**A0A8W4FC14 (Ig-like domain-containing protein) in Sus scrofa**

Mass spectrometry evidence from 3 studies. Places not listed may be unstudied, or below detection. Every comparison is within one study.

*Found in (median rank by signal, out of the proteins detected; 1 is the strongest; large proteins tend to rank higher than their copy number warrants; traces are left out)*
- feces (microbial community with Sus scrofa domesticus); rank 25 of 160 (1 study)
- liver; rank 150 of 1900 (1 study)
- heart; rank 660 of 1400 (1 study)